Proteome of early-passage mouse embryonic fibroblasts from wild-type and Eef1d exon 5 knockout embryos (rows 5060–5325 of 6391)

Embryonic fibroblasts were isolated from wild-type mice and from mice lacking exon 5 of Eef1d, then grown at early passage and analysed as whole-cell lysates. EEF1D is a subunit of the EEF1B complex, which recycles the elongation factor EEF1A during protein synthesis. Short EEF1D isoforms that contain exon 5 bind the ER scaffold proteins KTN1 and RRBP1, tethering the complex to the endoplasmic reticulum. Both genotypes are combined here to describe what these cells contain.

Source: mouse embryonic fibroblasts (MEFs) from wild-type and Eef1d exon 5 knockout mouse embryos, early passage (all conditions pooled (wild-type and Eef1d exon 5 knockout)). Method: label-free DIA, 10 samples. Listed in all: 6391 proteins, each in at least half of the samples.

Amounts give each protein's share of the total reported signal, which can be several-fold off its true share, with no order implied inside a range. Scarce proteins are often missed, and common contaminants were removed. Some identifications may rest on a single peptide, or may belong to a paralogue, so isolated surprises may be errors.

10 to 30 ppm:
* Abhd10, Palmitoyl-protein thioesterase ABHD10, mitochondrial
* Acox3, Peroxisomal acyl-coenzyme A oxidase 3
* Acp2, Lysosomal acid phosphatase
* Actr6, Actin-related protein 6
* Adamts5, A disintegrin and metalloproteinase with thrombospondin motifs 5
* Adgrg2, Adhesion G-protein coupled receptor G2
* Agap3, Arf-GAP with GTPase, ANK repeat and PH domain-containing protein 3
* Aifm2, Ferroptosis suppressor protein 1
* Alg1, Chitobiosyldiphosphodolichol beta-mannosyltransferase
* Ammecr1l, AMMECR1-like protein
* Ank3, Ankyrin-3
* Ankrd44, Serine/threonine-protein phosphatase 6 regulatory ankyrin repeat subunit B
* Apbb1, Amyloid beta precursor protein binding family B member 1
* Arhgap24, Rho GTPase-activating protein 24
* Arhgap31, Rho GTPase-activating protein 31
* Armcx1, Armadillo repeat-containing X-linked protein 1
* Asap2, Arf-GAP with SH3 domain, ANK repeat and PH domain-containing protein 2
* Asf1a, Histone chaperone ASF1A
* Atf7ip, Activating transcription factor 7-interacting protein 1
* Atpaf2, ATP synthase mitochondrial F1 complex assembly factor 2
* Bub1, Mitotic checkpoint serine/threonine-protein kinase BUB1
* C1galt1c1, C1GALT1-specific chaperone 1
* Cachd1, VWFA and cache domain-containing protein 1
* Camsap2, Calmodulin-regulated spectrin-associated protein 2
* Ccm2, Cerebral cavernous malformations protein 2 homolog
* Ccny, Cyclin-Y
* Cdk17, Cyclin-dependent kinase 17
* Cdk5rap2, CDK5 regulatory subunit-associated protein 2
* Cetn2, Centrin-2
* Chtop, Chromatin target of PRMT1 protein
* Cnp, 2',3'-cyclic-nucleotide 3'-phosphodiesterase
* Cpeb4, Cytoplasmic polyadenylation element-binding protein 4
* Cpne8, Copine-8
* Crad
* Crcp, DNA-directed RNA polymerase III subunit RPC9
* Creb3l1, Cyclic AMP-responsive element-binding protein 3-like protein 1
* Creg1, Protein CREG1
* Csgalnact1, Chondroitin sulfate N-acetylgalactosaminyltransferase 1
* Ctnnbip1, Beta-catenin-interacting protein 1
* Cxcl14, C-X-C motif chemokine 14
* Cyp4v2, Cytochrome P450 4V2
* Cyth2, Cytohesin-2
* Dgke, Diacylglycerol kinase epsilon
* Dmd, Dystrophin
* Dnajc15, DnaJ homolog subfamily C member 15
* Dph2, 2-(3-amino-3-carboxypropyl)histidine synthase subunit 2
* Drosha, Ribonuclease 3
* Ebf3, Transcription factor COE3
* Eif4enif1, Eukaryotic translation initiation factor 4E transporter
* Elf2, ETS-related transcription factor Elf-2
* Elmod2, ELMO domain-containing protein 2
* Elof1, Transcription elongation factor 1 homolog
* Emsy, BRCA2-interacting transcriptional repressor EMSY
* Epg5, Ectopic P granules protein 5 homolog
* Ercc1, DNA excision repair protein ERCC-1
* Ext1, Exostosin-1
* Extl3, Exostosin-like 3
* Fam234a, Protein FAM234A
* Fam234b, Protein FAM234B
* Fam83d, Protein FAM83D
* Fbp1, Fructose-1,6-bisphosphatase 1
* Fbxo28, F-box only protein 28
* Fis1, Mitochondrial fission 1 protein
* Fiz1, Flt3-interacting zinc finger protein 1
* Fkrp, Ribitol 5-phosphate transferase FKRP
* Fzd2, Frizzled-2
* Gatc, Glutamyl-tRNA(Gln) amidotransferase subunit C, mitochondrial
* Gemin7, Gem-associated protein 7
* Ggh, Gamma-glutamyl hydrolase
* Ggnbp2, Gametogenetin-binding protein 2
* Ggt7, Glutathione hydrolase 7
* Gmpr, GMP reductase 1
* Gnb4, Guanine nucleotide-binding protein subunit beta-4
* Gosr2, Golgi SNAP receptor complex member 2
* Gpam, Glycerol-3-phosphate acyltransferase 1, mitochondrial
* Gpnmb, Transmembrane glycoprotein NMB
* Haus1, HAUS augmin-like complex subunit 1
* Hic1, Hypermethylated in cancer 1 protein
* Hira, Protein HIRA
* Hmbs, Porphobilinogen deaminase
* Hmg20a, High mobility group protein 20A
* Hmgcs2, Hydroxymethylglutaryl-CoA synthase, mitochondrial
* Ice2, Little elongation complex subunit 2
* Iffo2, Intermediate filament family orphan 2
* Inpp5f, Phosphatidylinositide phosphatase SAC2
* Isy1, Pre-mRNA-splicing factor ISY1 homolog
* Itga11, Integrin alpha-11
* Itpr1, Inositol 1,4,5-trisphosphate-gated calcium channel ITPR1
* Jund, Transcription factor JunD
* Kctd9, BTB/POZ domain-containing protein KCTD9
* Kiaa2013, Uncharacterized protein KIAA2013
* Klhdc8a, Kelch domain-containing protein 8A
* Krit1, Krev interaction trapped protein 1
* Leng8, Leukocyte receptor cluster member 8 homolog
* Lipg, Endothelial lipase
* Lmo4, LIM domain transcription factor LMO4
* Lpcat4, Lysophospholipid acyltransferase LPCAT4
* Lpin1, Phosphatidate phosphatase LPIN1
* Lrba, Lipopolysaccharide-responsive and beige-like anchor protein
* Lrrc15, Leucine-rich repeat-containing protein 15
* Lrrk2, Leucine-rich repeat serine/threonine-protein kinase 2
* Ly6c1, Lymphocyte antigen 6C1
* Lysmd2, LysM and putative peptidoglycan-binding domain-containing protein 2
* Maea, E3 ubiquitin-protein transferase MAEA
* Maip1, m-AAA protease-interacting protein 1, mitochondrial
* Mastl, Serine/threonine-protein kinase greatwall
* Med6, Mediator of RNA polymerase II transcription subunit 6
* Med8, Mediator of RNA polymerase II transcription subunit 8
* Melk, Maternal embryonic leucine zipper kinase
* Mettl26, Methyltransferase-like 26
* Mid1ip1, Mid1-interacting protein 1
* Mief1, Mitochondrial dynamics protein MID51
* Mier1, Mesoderm induction early response protein 1
* Mink1, Misshapen-like kinase 1
* Mitd1, MIT domain-containing protein 1
* Mmp2, 72 kDa type IV collagenase
* Mphosph6, M-phase phosphoprotein 6
* Mplkip, M-phase-specific PLK1-interacting protein
* Mrpl52, Large ribosomal subunit protein mL52
* Mrpl54, Large ribosomal subunit protein mL54
* Mrps12, Small ribosomal subunit protein uS12m
* Mrrf, Ribosome-recycling factor, mitochondrial
* Msra, Mitochondrial peptide methionine sulfoxide reductase
* Mtres1, Mitochondrial transcription rescue factor 1
* Myo19, Unconventional myosin-XIX
* Myo7a, Unconventional myosin-VIIa
* N4bp1, NEDD4-binding protein 1
* Natd1, Protein NATD1
* Nav1, Neuron navigator 1
* Ncoa2, Nuclear receptor coactivator 2
* Ncor1, Nuclear receptor corepressor 1
* Ndst1, Bifunctional heparan sulfate N-deacetylase/N-sulfotransferase 1
* Ndufaf3, NADH dehydrogenase [ubiquinone] 1 alpha subcomplex assembly factor 3
* Ndufaf4, NADH dehydrogenase [ubiquinone] 1 alpha subcomplex assembly factor 4
* Nectin3, Nectin-3
* Nepro, Nucleolus and neural progenitor protein
* Nfrkb, Nuclear factor related to kappa-B-binding protein
* Nfx1, Transcriptional repressor NF-X1
* Ngrn, Neugrin
* Nme6, Nucleoside diphosphate kinase 6
* Nnmt, Nicotinamide N-methyltransferase
* Nt5dc3, 5'-nucleotidase domain-containing protein 3
* Nudt22, Uridine diphosphate glucose pyrophosphatase NUDT22
* Orc1, Origin recognition complex subunit 1
* Orc5, Origin recognition complex subunit 5
* Paox, Peroxisomal N(1)-acetyl-spermine/spermidine oxidase
* Pbx1, Pre-B-cell leukemia transcription factor 1
* Pclaf, PCNA-associated factor
* Pde4d, 3',5'-cyclic-AMP phosphodiesterase 4D
* Pde4dip, Myomegalin
* Pdzrn3, E3 ubiquitin-protein ligase PDZRN3
* Pet117, Protein PET117 homolog, mitochondrial
* Pex13, Peroxisomal membrane protein PEX13
* Pfkfb2, 6-phosphofructo-2-kinase/fructose-2,6-bisphosphatase 2
* Pgap1, GPI inositol-deacylase
* Phc2, Polyhomeotic-like protein 2
* Phlpp1, PH domain leucine-rich repeat-containing protein phosphatase 1
* Phospho2, Pyridoxal phosphate phosphatase PHOSPHO2
* Phykpl, 5-phosphohydroxy-L-lysine phospho-lyase
* Pi4kb, Phosphatidylinositol 4-kinase beta
* Pias4, E3 SUMO-protein ligase PIAS4
* Pik3ca, Phosphatidylinositol 4,5-bisphosphate 3-kinase catalytic subunit alpha isoform
* Pik3r1, Phosphatidylinositol 3-kinase regulatory subunit alpha
* Pir, Pirin
* Pithd1, PITH domain-containing protein 1
* Plekhg2, Pleckstrin homology domain-containing family G member 2
* Plekhg3, Pleckstrin homology domain-containing family G member 3
* Pole, DNA polymerase epsilon catalytic subunit A
* Pom121, Nuclear envelope pore membrane protein POM 121
* Ppil2, RING-type E3 ubiquitin-protein ligase PPIL2
* Ppp6r2, Serine/threonine-protein phosphatase 6 regulatory subunit 2
* Psmb10, Proteasome subunit beta type-10
* Ptpmt1, Phosphatidylglycerophosphatase and protein-tyrosine phosphatase 1
* Pus3, tRNA pseudouridine(38/39) synthase
* Rab30, Ras-related protein Rab-30
* Rab3b, Ras-related protein Rab-3B
* Rabl3, Rab-like protein 3
* Rabl6, Rab-like protein 6
* Rad54l2, Helicase ARIP4
* Rala, Ras-related protein Ral-A
* Ralbp1, RalA-binding protein 1
* Rapgef2, Rap guanine nucleotide exchange factor 2
* Rchy1, RING finger and CHY zinc finger domain-containing protein 1
* Rhod, Rho-related GTP-binding protein RhoD
* Ring1, E3 ubiquitin-protein ligase RING1
* Rmc1, Regulator of MON1-CCZ1 complex
* Rnf149, E3 ubiquitin-protein ligase RNF149
* Rps6ka2, Ribosomal protein S6 kinase alpha-2
* Rsbn1, Lysine-specific demethylase 9
* Rufy2, RUN and FYVE domain-containing protein 2
* Rxra, Retinoic acid receptor RXR-alpha
* S1pr2, Sphingosine 1-phosphate receptor 2
* S1pr3, Sphingosine 1-phosphate receptor 3
* Sav1, Protein salvador homolog 1
* Scarf2, Scavenger receptor class F member 2
* Setdb1, Histone-lysine N-methyltransferase SETDB1
* Sh2b1, SH2B adapter protein 1
* Sik2, Serine/threonine-protein kinase SIK2
* Sike1, Suppressor of IKBKE 1
* Sipa1l1, Signal-induced proliferation-associated 1-like protein 1
* Slc15a4, Solute carrier family 15 member 4
* Slc25a33, Solute carrier family 25 member 33
* Slc30a6, Zinc transporter 6
* Slc39a7, Zinc transporter SLC39A7
* Slc4a4, Electrogenic sodium bicarbonate cotransporter 1
* Slc66a3, Solute carrier family 66 member 3
* Smarca1, SWI/SNF-related matrix-associated actin-dependent regulator of chromatin subfamily A member 1
* Smarcd1, SWI/SNF-related matrix-associated actin-dependent regulator of chromatin subfamily D member 1
* Smpd2, Sphingomyelin phosphodiesterase 2
* Snupn, Snurportin-1
* Sp1, Transcription factor Sp1
* Spag5, Sperm-associated antigen 5
* Speg, Striated muscle-specific serine/threonine-protein kinase
* Spg11, Spatacsin
* Sptb, Spectrin beta chain, erythrocytic
* Sptlc1, Serine palmitoyltransferase 1
* Srd5a3, Polyprenal reductase
* St3gal1, CMP-N-acetylneuraminate-beta-galactosamide-alpha-2,3-sialyltransferase 1
* St7, Suppressor of tumorigenicity 7 protein
* Stard10, START domain-containing protein 10
* Steap2, Metalloreductase STEAP2
* Steep1, STING ER exit protein
* Synm, Synemin
* Taf6, Transcription initiation factor TFIID subunit 6
* Tbc1d4, TBC1 domain family member 4
* Tbc1d7, TBC1 domain family member 7
* Tcp11l1, T-complex protein 11-like protein 1
* Tdp2, Tyrosyl-DNA phosphodiesterase 2
* Telo2, Telomere length regulation protein TEL2 homolog
* Terf2, Telomeric repeat-binding factor 2
* Terf2ip, Telomeric repeat-binding factor 2-interacting protein 1
* Tex2, Testis-expressed protein 2
* Tfb2m, Dimethyladenosine transferase 2, mitochondrial
* Tgfb3, Transforming growth factor beta-3 proprotein
* Tgfbr1, TGF-beta receptor type-1
* Tinf2, TERF1-interacting nuclear factor 2
* Tlcd1, TLC domain-containing protein 1
* Tle5, TLE family member 5
* Tlk2, Serine/threonine-protein kinase tousled-like 2
* Tm4sf1, Transmembrane 4 L6 family member 1
* Tmem129, E3 ubiquitin-protein ligase TM129
* Tmem237, Transmembrane protein 237
* Tmem245, Transmembrane protein 245
* Tpcn2, Two pore channel protein 2
* Trim33, E3 ubiquitin-protein ligase TRIM33
* Trpc4ap, Short transient receptor potential channel 4-associated protein
* Tsr2, Pre-rRNA-processing protein TSR2 homolog
* Tut1, Speckle targeted PIP5K1A-regulated poly(A) polymerase
* Tut4, Terminal uridylyltransferase 4
* Ube2f, NEDD8-conjugating enzyme UBE2F
* Ubr3, E3 ubiquitin-protein ligase UBR3
* Uhrf1bp1l
* Uqcr10, Cytochrome b-c1 complex subunit 9
* Urgcp, Up-regulator of cell proliferation
* Usp25, Ubiquitin carboxyl-terminal hydrolase 25
* Vps33a, Vacuolar protein sorting-associated protein 33A
* Vps37b, Vacuolar protein sorting-associated protein 37B
* Wars2, Tryptophan--tRNA ligase, mitochondrial
* Wdr13, WD repeat-containing protein 13
* Wdr20, WD repeat-containing protein 20
* Wwtr1, WW domain-containing transcription regulator protein 1
* Zc3hc1, Zinc finger C3HC-type protein 1
* Zmat3, Zinc finger matrin-type protein 3
* Zmym2, Zinc finger MYM-type protein 2
* Znf512, Zinc finger protein 512
* Znf668, Zinc finger protein 668